== BT_3072, Collagenase in Bacteroides thetaiotaomicron ==

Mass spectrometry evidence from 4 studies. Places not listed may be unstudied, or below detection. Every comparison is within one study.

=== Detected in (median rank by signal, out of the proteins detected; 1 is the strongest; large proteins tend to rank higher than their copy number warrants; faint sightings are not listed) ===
- cultured cells (Bacteroides thetaiotaomicron with Agathobacter rectalis) [#910 of 2000 (1 study)]
- cultured cells [#960 of 1900 (4 studies, 860 to 1200)]

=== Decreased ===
- rokA deletion in ppGpp0 background vs ppGpp0 alone [whole cells of Bacteroides thetaiotaomicron VPI-5482]: 1.6× (n=6)